## Rattus norvegicus Cacng3, Voltage-dependent calcium channel gamma-3 subunit [Q8VHX0]

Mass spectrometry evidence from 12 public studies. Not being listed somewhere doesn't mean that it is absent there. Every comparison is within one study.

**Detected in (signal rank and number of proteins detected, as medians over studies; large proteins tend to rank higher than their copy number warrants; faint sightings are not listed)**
hippocampus — #2400 of 8000 (3 studies, 2200 to 3300)
frontal cortex — #2200 of 5800 (2 studies, 1800 to 2600)
medial prefrontal cortex — #2000 of 4500 (1 study)
neocortex — #1700 of 3300 (1 study)
brain — #2100 of 3900 (3 studies, 1700 to 2200)
lateral septum — #2200 of 3800 (1 study)
nucleus accumbens — #3300 of 5900 (2 studies, 1900 to 4700)